Polar metabolites in human plasma before yellow fever YF17D vaccination, asymptomatic subjects

Blood plasma was collected in EDTA tubes from subjects just before they received YF17D, the live-attenuated yellow fever vaccine. These subjects went on to have no symptoms after vaccination. Charged small molecules were measured by capillary electrophoresis coupled to time-of-flight mass spectrometry, which suits polar compounds such as amino acids and organic acids but not lipids.

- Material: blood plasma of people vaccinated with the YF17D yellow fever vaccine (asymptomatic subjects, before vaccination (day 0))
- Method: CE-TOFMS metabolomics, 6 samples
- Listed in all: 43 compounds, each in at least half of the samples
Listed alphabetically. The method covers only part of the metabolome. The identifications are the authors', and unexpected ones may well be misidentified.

| Metabolite | Found in |
| --- | --- |
| 2-Hydroxybutyric acid | 6/6 |
| 2-Oxoisovaleric acid | 6/6 |
| 3-Hydroxybutyric acid | 6/6 |
| Alanine | 6/6 |
| Arginine | 6/6 |
| Asparagine | 6/6 |
| Aspartic acid | 6/6 |
| beta-Alanine | 6/6 |
| Betaine | 6/6 |
| Choline | 6/6 |
| cis-Aconitic acid | 6/6 |
| Citric acid | 6/6 |
| Citrulline | 6/6 |
| Creatine | 6/6 |
| Creatinine | 6/6 |
| Cysteine | 3/6 |
| Dimethylglycine | 6/6 |
| Gluconic acid | 6/6 |
| Glutamic acid | 6/6 |
| Glutamine | 6/6 |
| Glycine | 6/6 |
| Histidine | 6/6 |
| Hydroxyproline | 6/6 |
| Hypoxanthine | 6/6 |
| Isocitric acid | 5/6 |
| Isoleucine | 6/6 |
| Lactic acid | 6/6 |
| Leucine | 6/6 |
| Lysine | 6/6 |
| Malic acid | 6/6 |
| Methionine | 6/6 |
| Ornithine | 6/6 |
| Phenylalanine | 6/6 |
| Proline | 6/6 |
| Pyruvic acid | 4/6 |
| Sarcosine | 6/6 |
| Serine | 6/6 |
| Threonine | 6/6 |
| Tryptophan | 6/6 |
| Tyramine | 4/6 |
| Tyrosine | 6/6 |
| Uridine | 6/6 |
| Valine | 6/6 |

The detected compounds are mostly amino acids and their derivatives, together with citric acid cycle intermediates (citrate, cis-aconitate, isocitrate, malate) and the urea cycle amino acids ornithine, citrulline and arginine. Lactate, pyruvate and the ketone body 3-hydroxybutyrate also appear, and their levels depend on fasting state and recent exercise. The list is unranked and covers only polar metabolites annotated against a commercial database.